# Beta-ketothiolase (PP_3754), Pseudomonas putida

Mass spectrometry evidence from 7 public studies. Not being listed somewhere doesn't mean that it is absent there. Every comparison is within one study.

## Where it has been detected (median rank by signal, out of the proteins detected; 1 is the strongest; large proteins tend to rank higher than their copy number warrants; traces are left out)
  cultured cells  no. 600 of 1800 (7 studies, 340 to 830)

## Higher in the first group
  acetate vs glucose as carbon source [Pseudomonas putida KT2440 wild-type strain cultures]: 3.2× (n=3)
  24 h vs 8 h in deepwell plates [Pseudomonas putida KT2440 engineered strain 2595]: 1.5× (n=3)
  48 h vs 8 h in deepwell plates [Pseudomonas putida KT2440 engineered strain 2595]: 1.7× (n=3)
  24 h vs 8 h in tubes [Pseudomonas putida KT2440 engineered strain 2595]: 1.8× (n=3)
  48 h vs 8 h in tubes [Pseudomonas putida KT2440 engineered strain 2595]: 2.3× (n=3)
  CRISPRi of PP_0813, PP_0815, PP_1317 vs control strain [Pseudomonas putida KT2440 isoprenol-producing CRISPRi strains]: 3× (n=3)

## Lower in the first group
  acetate-evolved clone vs parental strain, both grown in 100 mM acetate [genome-reduced Pseudomonas putida KT2440 SEM1.4 cells grown on acetate minimal medium]: 3.1× (n=4)
  gacA E197K and fabB L77P double mutant vs parental strain, both grown in 100 mM acetate [genome-reduced Pseudomonas putida KT2440 SEM1.4 cells grown on acetate minimal medium]: 2.8× (n=4)